**Cavia porcellus STX7 (t-SNARE coiled-coil homology domain-containing protein) [A0A286XQN7]**

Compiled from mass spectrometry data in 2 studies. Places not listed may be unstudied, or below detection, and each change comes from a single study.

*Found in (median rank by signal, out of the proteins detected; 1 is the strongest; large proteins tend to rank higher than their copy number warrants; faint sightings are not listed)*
- choroid [rank 1900 of 6700 (1 study)]
- retina [rank 2200 of 6600 (1 study)]
- sclera [rank 2200 of 6100 (1 study)]

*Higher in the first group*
- aortic constriction plus isoproterenol heart failure vs sham control, in left ventricle free wall of guinea pig hearts: 1.5-fold (n=4)